== Supt20 (SPT20 SAGA complex component), Mus musculus [A0A0G2JGY6] ==

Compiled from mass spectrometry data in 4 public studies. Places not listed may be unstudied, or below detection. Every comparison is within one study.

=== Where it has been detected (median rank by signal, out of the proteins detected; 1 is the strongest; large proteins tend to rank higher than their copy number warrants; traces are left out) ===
B cells — rank 4200 of 7500 (1 study)
ML-1 cells — rank 4200 of 7000 (1 study)
CD8+ T cells — rank 5000 of 7500 (2 studies, 4500 to 5400)